== Aedes aegypti 5570456, Neuronal cell adhesion molecule [A0A6I8TTH4] ==

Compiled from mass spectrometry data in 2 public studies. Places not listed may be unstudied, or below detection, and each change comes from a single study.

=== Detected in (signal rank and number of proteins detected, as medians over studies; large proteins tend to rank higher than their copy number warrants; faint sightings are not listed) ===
- larva — rank 450 of 860 (1 study)
- testis (Aedes aegypti with Wolbachia pipientis) — rank 770 of 2400 (1 study)

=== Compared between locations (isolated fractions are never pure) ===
- early embryo vs testis — Aedes aegypti — quantified only in testis (n=3)